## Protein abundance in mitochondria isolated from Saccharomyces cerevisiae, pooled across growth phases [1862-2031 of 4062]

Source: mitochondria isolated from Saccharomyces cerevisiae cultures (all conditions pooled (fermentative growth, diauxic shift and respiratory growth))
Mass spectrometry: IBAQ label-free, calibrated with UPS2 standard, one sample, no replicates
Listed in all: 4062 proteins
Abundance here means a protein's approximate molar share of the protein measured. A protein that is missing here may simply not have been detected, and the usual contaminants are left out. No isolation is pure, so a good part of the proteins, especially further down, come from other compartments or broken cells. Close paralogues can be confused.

IML2 – Inclusion body clearance protein IML2 [11 ppm, known location: cytoplasm and nucleus]
VNX1 – Low affinity vacuolar monovalent cation/H(+) antiporter [11 ppm, known location: vacuole]
EFG1 – rRNA-processing protein EFG1 [11 ppm, known location: nucleus and nucleolus]
TVP18 – Golgi apparatus membrane protein TVP18 [11 ppm, known location: Golgi]
FMT1 – Methionyl-tRNA formyltransferase, mitochondrial [11 ppm, known location: mitochondrion and cytoplasm]
EAF3 – Chromatin modification-related protein EAF3 [11 ppm, known location: nucleus]
TPK1 – cAMP-dependent protein kinase type 1 [11 ppm, known location: cytoplasm and nucleus]
DCW1 – Mannan endo-1,6-alpha-mannosidase DCW1 [11 ppm, known location: cell membrane]
SOL2 – 6-phosphogluconolactonase-like protein 2 [11 ppm, known location: cytoplasm]
SFB2 – SED5-binding protein 2 [11 ppm, known location: cytoplasm and Golgi]
POM34 – Nucleoporin POM34 [11 ppm, known location: nucleus and nuclear pore complex]
GFA1 – Glutamine--fructose-6-phosphate aminotransferase [isomerizing] [11 ppm]
AMD1 – AMP deaminase [11 ppm]
TPS2 – Trehalose-phosphatase [11 ppm, known location: cytoplasm]
IMP2 – Mitochondrial inner membrane protease subunit 2 [11 ppm, known location: mitochondrion]
TAF13 – Transcription initiation factor TFIID subunit 13 [11 ppm, known location: nucleus]
DRS1 – ATP-dependent RNA helicase DRS1 [11 ppm, known location: nucleus and nucleolus]
COY1 – Protein CASP [11 ppm, known location: Golgi]
AIP1 – Actin-interacting protein 1 [11 ppm, known location: cytoplasm and cytoskeleton]
CBC2 – Nuclear cap-binding protein subunit 2 [11 ppm, known location: nucleus and cytoplasm]
ANP1 – Mannan polymerase II complex ANP1 subunit [11 ppm, known location: endoplasmic reticulum and Golgi]
YDR248C – Probable gluconokinase [11 ppm, known location: cytoplasm]
UME1 – Transcriptional regulatory protein UME1 [11 ppm, known location: cytoplasm and nucleus]
CAB2 – Phosphopantothenate--cysteine ligase CAB2 [11 ppm, known location: cytoplasm and nucleus]
RIM11 – Serine/threonine-protein kinase RIM11/MSD1 [11 ppm]
TPM2 – Tropomyosin-2 [11 ppm, known location: cytoplasm and cytoskeleton]
RXT2 – Transcriptional regulatory protein RXT2 [11 ppm, known location: nucleus]
SNF1 – Carbon catabolite-derepressing protein kinase [11 ppm, known location: cytoplasm and nucleus]
UTP10 – U3 small nucleolar RNA-associated protein 10 [11 ppm, known location: nucleus and nucleolus]
MYO3 – Myosin-3 [11 ppm, known location: cytoplasm and cytoskeleton]
PHO4 – Phosphate system positive regulatory protein PHO4 [11 ppm, known location: cytoplasm and nucleus]
HFA1 – Acetyl-CoA carboxylase, mitochondrial [11 ppm, known location: mitochondrion]
NUS1 – Dehydrodolichyl diphosphate synthase complex subunit NUS1 [11 ppm, known location: endoplasmic reticulum and lipid droplet]
PFD1 – Prefoldin subunit 1 [11 ppm, known location: cytoplasm]
YPR148C – Uncharacterized protein YPR148C [11 ppm, known location: cytoplasm]
STE2 – Pheromone alpha factor receptor [11 ppm, known location: cell membrane]
APS2 – AP-2 complex subunit sigma [11 ppm, known location: cell membrane and membrane]
ENT4 – Epsin-4 [11 ppm]
PHO23 – Transcriptional regulatory protein PHO23 [11 ppm, known location: nucleus]
PDR17 – Phosphatidylinositol transfer protein PDR17 [11 ppm, known location: cytoplasm and microsome]
UTP23 – rRNA-processing protein UTP23 [11 ppm, known location: mitochondrion and nucleus]
SUA5 – Threonylcarbamoyl-AMP synthase [11 ppm, known location: cytoplasm and nucleus]
YLR326W – Uncharacterized membrane protein YLR326W [11 ppm, known location: membrane]
DFR1 – Dihydrofolate reductase [11 ppm]
RFC2 – Replication factor C subunit 2 [11 ppm, known location: nucleus]
YTM1 – Ribosome biogenesis protein YTM1 [11 ppm, known location: nucleus and nucleolus]
MXR2 – Peptide methionine sulfoxide reductase 2 [11 ppm]
GIM3 – Prefoldin subunit 4 [11 ppm]
CAF4 – CCR4-associated factor 4 [11 ppm, known location: mitochondrion]
ELF1 – Transcription elongation factor 1 [11 ppm, known location: nucleus]
QRI1 – UDP-N-acetylglucosamine pyrophosphorylase [10 ppm, known location: cytoplasm]
DCS1 – m7GpppX diphosphatase [10 ppm, known location: cytoplasm and perinuclear region]
PKP1 – [Pyruvate dehydrogenase (acetyl-transferring)] kinase 1, mitochondrial [10 ppm, known location: mitochondrion]
PNO1 – Pre-rRNA-processing protein PNO1 [10 ppm, known location: cytoplasm and nucleus]
SEC28 – Coatomer subunit epsilon [10 ppm, known location: cytoplasm and Golgi]
APM4 – AP-2 complex subunit mu [10 ppm, known location: membrane and clathrin-coated pit]
MLP1 – Protein MLP1 [10 ppm, known location: nucleus and nuclear pore complex]
AI3 – Intron-encoded DNA endonuclease aI3 [10 ppm, known location: mitochondrion and membrane]
LOC1 – 60S ribosomal subunit assembly/export protein LOC1 [10 ppm, known location: nucleus and nucleolus]
VPH2 – Vacuolar ATPase assembly integral membrane protein VPH2 [10 ppm, known location: endoplasmic reticulum]
YBR241C – Probable metabolite transport protein YBR241C [10 ppm, known location: vacuole]
PMT7 – Probable dolichyl-phosphate-mannose--protein mannosyltransferase 7 [10 ppm, known location: endoplasmic reticulum]
VPS27 – Vacuolar protein sorting-associated protein 27 [10 ppm, known location: endosome membrane]
SCS22 – Vesicle-associated membrane protein-associated protein SCS22 [10 ppm, known location: membrane]
YIA6 – Mitochondrial nicotinamide adenine dinucleotide transporter 1 [10 ppm, known location: mitochondrion]
BET3 – Trafficking protein particle complex subunit BET3 [10 ppm, known location: Golgi and endoplasmic reticulum]
FKH1 – Fork head protein homolog 1 [10 ppm, known location: nucleus and cytoplasm]
APE4 – Aspartyl aminopeptidase 4 [10 ppm, known location: cytoplasm and vacuole]
LNP1 – Endoplasmic reticulum junction formation protein lunapark [10 ppm, known location: endoplasmic reticulum]
ARO7 – Chorismate mutase [10 ppm, known location: cytoplasm]
BEM3 – GTPase-activating protein BEM3 [10 ppm, known location: cytoplasm]
SRO7 – Lethal(2) giant larvae protein homolog SRO7 [10 ppm, known location: cytoplasm and cell membrane]
RPB2 – DNA-directed RNA polymerase II subunit RPB2 [10 ppm, known location: nucleus]
VPS17 – Vacuolar protein sorting-associated protein 17 [10 ppm, known location: endomembrane system]
ERG7 – Lanosterol synthase ERG7 [10 ppm, known location: lipid droplet and endoplasmic reticulum]
YMR295C – Uncharacterized protein YMR295C [10 ppm]
DPH5 – Diphthine methyl ester synthase [10 ppm, known location: cytoplasm]
DCP2 – m7GpppN-mRNA hydrolase [10 ppm, known location: cytoplasm and p-body]
KRR1 – KRR1 small subunit processome component [10 ppm, known location: nucleus and nucleolus]
DCI1 – Delta(3,5)-Delta(2,4)-dienoyl-CoA isomerase [10 ppm, known location: peroxisome]
MCA1 – Metacaspase-1 [10 ppm, known location: cytoplasm and nucleus]
LEC1 – PX domain-containing protein LEC1 [9.9 ppm, known location: endoplasmic reticulum and lipid droplet]
SHP1 – UBX domain-containing protein 1 [9.9 ppm, known location: nucleus and cytoplasm]
MMR1 – Mitochondrial MYO2 receptor-related protein 1 [9.9 ppm, known location: bud tip and bud neck]
UBC13 – Ubiquitin-conjugating enzyme E2 13 [9.9 ppm]
TMC1 – AN1-type zinc finger protein TMC1 [9.9 ppm, known location: nucleus]
EMP70 – Transmembrane 9 superfamily member 1 [9.9 ppm, known location: endosome membrane and vacuole]
DCP1 – mRNA-decapping enzyme subunit 1 [9.9 ppm, known location: cytoplasm and p-body]
GAT1 – Transcriptional regulatory protein GAT1 [9.9 ppm, known location: nucleus]
RPD3 – Histone deacetylase RPD3 [9.9 ppm, known location: cytoplasm and nucleus]
HOG1 – Mitogen-activated protein kinase HOG1 [9.9 ppm, known location: cytoplasm and nucleus]
RER1 – Protein RER1 [9.8 ppm, known location: Golgi]
MSH1 – DNA mismatch repair protein MSH1, mitochondrial [9.8 ppm, known location: mitochondrion]
FES1 – Hsp70 nucleotide exchange factor FES1 [9.8 ppm, known location: cytoplasm]
SRY1 – L-threo-3-hydroxyaspartate ammonia-lyase [9.8 ppm]
YGR053C – Uncharacterized protein YGR053C [9.8 ppm]
MRX1 – MIOREX complex component 1 [9.8 ppm, known location: mitochondrion]
CCE1 – Cruciform cutting endonuclease 1, mitochondrial [9.8 ppm, known location: mitochondrion]
IRC21 – Increased recombination centers protein 21 [9.8 ppm]
BNA2 – Indoleamine 2,3-dioxygenase [9.7 ppm]
MOB2 – CBK1 kinase activator protein MOB2 [9.7 ppm, known location: nucleus and cytoplasm]
BCH1 – Protein BCH1 [9.7 ppm, known location: Golgi]
TAF1 – Transcription initiation factor TFIID subunit 1 [9.7 ppm, known location: nucleus]
RRS1 – Regulator of ribosome biosynthesis [9.7 ppm, known location: nucleus]
NTE1 – Lysophospholipase NTE1 [9.7 ppm, known location: endoplasmic reticulum and lipid droplet]
FSH1 – Family of serine hydrolases 1 [9.7 ppm, known location: cytoplasm and nucleus]
NOP16 – Nucleolar protein 16 [9.6 ppm, known location: nucleus and nucleolus]
HAM1 – Inosine triphosphate pyrophosphatase [9.6 ppm, known location: cytoplasm and nucleus]
GAA1 – GPI transamidase component GAA1 [9.6 ppm, known location: endoplasmic reticulum]
IES1 – Ino eighty subunit 1 [9.6 ppm, known location: nucleus]
RTG2 – Retrograde regulation protein 2 [9.6 ppm]
MHO1 – MEMO1 family protein MHO1 [9.6 ppm, known location: cytoplasm and nucleus]
SOM1 – Protein SOM1, mitochondrial [9.6 ppm, known location: mitochondrion]
ALG6 – Dolichyl pyrophosphate Man9GlcNAc2 alpha-1,3-glucosyltransferase [9.6 ppm, known location: endoplasmic reticulum]
MCM4 – DNA replication licensing factor MCM4 [9.6 ppm, known location: nucleus]
NTA1 – Protein N-terminal amidase [9.5 ppm]
TNA1 – High-affinity nicotinic acid transporter [9.5 ppm, known location: membrane]
YHI9 – Uncharacterized isomerase YHI9 [9.5 ppm]
AVT3 – Vacuolar amino acid transporter 3 [9.5 ppm, known location: vacuole]
SVL3 – Styryl dye vacuolar localization protein 3 [9.5 ppm, known location: cytoplasm and bud]
MSH2 – DNA mismatch repair protein MSH2 [9.5 ppm, known location: nucleus]
TWF1 – Twinfilin-1 [9.4 ppm, known location: cytoplasm and cytoskeleton]
YGR250C – Uncharacterized RNA-binding protein YGR250C [9.4 ppm]
CAR2 – Ornithine aminotransferase [9.4 ppm, known location: cytoplasm]
PTC6 – [Pyruvate dehydrogenase [acetyl-transferring]]-phosphatase 2, mitochondrial [9.4 ppm, known location: mitochondrion]
ECM3 – Protein ECM3 [9.4 ppm, known location: endoplasmic reticulum]
HSV2 – SVP1-like protein 2 [9.4 ppm, known location: endosome membrane and prevacuolar compartment membrane]
HUB1 – Ubiquitin-like modifier HUB1 [9.4 ppm]
REE1 – Regulation of enolase protein 1 [9.4 ppm, known location: cytoplasm]
GLC8 – Protein GLC8 [9.4 ppm]
LAS21 – GPI ethanolamine phosphate transferase 2 [9.3 ppm, known location: endoplasmic reticulum]
DDI1 – DNA damage-inducible protein 1 [9.3 ppm, known location: cytoplasm and cell membrane]
PHM7 – Phosphate metabolism protein 7 [9.3 ppm, known location: cell membrane]
YMR209C – Uncharacterized protein YMR209C [9.3 ppm, known location: membrane]
RRP3 – ATP-dependent rRNA helicase RRP3 [9.3 ppm, known location: nucleus]
BNA6 – Nicotinate-nucleotide pyrophosphorylase [carboxylating] [9.3 ppm, known location: cytoplasm and nucleus]
DIG1 – Down-regulator of invasive growth 1 [9.3 ppm, known location: nucleus]
SOL1 – 6-phosphogluconolactonase-like protein 1 [9.3 ppm, known location: cytoplasm and nucleus]
GEP5 – Genetic interactor of prohibitin 5, mitochondrial [9.2 ppm, known location: mitochondrion]
RTG3 – Retrograde regulation protein 3 [9.2 ppm, known location: nucleus]
RRB1 – Ribosome assembly protein RRB1 [9.2 ppm, known location: nucleus]
YEA6 – Mitochondrial nicotinamide adenine dinucleotide transporter 2 [9.2 ppm, known location: mitochondrion]
MSH6 – DNA mismatch repair protein MSH6 [9.2 ppm, known location: nucleus]
KRE2 – Glycolipid 2-alpha-mannosyltransferase [9.2 ppm, known location: Golgi]
MRS3 – Mitochondrial RNA-splicing protein MRS3 [9.2 ppm, known location: mitochondrion]
UTP5 – U3 small nucleolar RNA-associated protein 5 [9.1 ppm, known location: nucleus and nucleolus]
UTH1 – Probable secreted beta-glucosidase UTH1 [9.1 ppm, known location: mitochondrion and secreted]
UBC4 – Ubiquitin-conjugating enzyme E2 4 [9.1 ppm]
UTP22 – U3 small nucleolar RNA-associated protein 22 [9.1 ppm, known location: nucleus and nucleolus]
POF1 – Nicotinamide mononucleotide adenylyltransferase [9.1 ppm, known location: cytoplasm and nucleus]
SSU1 – Sulfite efflux pump SSU1 [9 ppm, known location: cell membrane]
PDR15 – ATP-dependent permease PDR15 [9 ppm, known location: membrane]
YMR074C – Uncharacterized protein YMR074C [9 ppm]
CYC2 – Cytochrome c mitochondrial import factor CYC2 [9 ppm, known location: mitochondrion]
HRD3 – ERAD-associated E3 ubiquitin-protein ligase component HRD3 [8.9 ppm, known location: endoplasmic reticulum]
CAF40 – Protein CAF40 [8.9 ppm, known location: cytoplasm and nucleus]
MEU1 – S-methyl-5'-thioadenosine phosphorylase [8.9 ppm, known location: cytoplasm and nucleus]
MDY2 – Ubiquitin-like protein MDY2 [8.9 ppm, known location: cytoplasm and cytosol]
REX2 – Oligoribonuclease, mitochondrial [8.9 ppm, known location: mitochondrion]
ARP8 – Actin-like protein ARP8 [8.9 ppm, known location: nucleus and cytoplasm]
GLE2 – mRNA export factor GLE2 [8.8 ppm, known location: nucleus and nuclear pore complex]
UBX3 – UBX domain-containing protein 3 [8.8 ppm, known location: cytoplasm]
USE1 – Protein transport protein USE1 [8.8 ppm, known location: endoplasmic reticulum]
RPB11 – DNA-directed RNA polymerase II subunit RPB11 [8.8 ppm, known location: nucleus]
NGL1 – RNA exonuclease NGL1 [8.8 ppm, known location: mitochondrion]
YKE2 – Prefoldin subunit 6 [8.8 ppm, known location: nucleus]
RMD1 – Sporulation protein RMD1 [8.8 ppm, known location: cytoplasm]
AEP1 – ATPase expression protein 1, mitochondrial [8.7 ppm, known location: mitochondrion]
SEA4 – SEH-associated protein 4 [8.7 ppm, known location: cytoplasm and vacuole]
AI5_ALPHA – Intron-encoded DNA endonuclease aI5 alpha [8.7 ppm, known location: mitochondrion and membrane]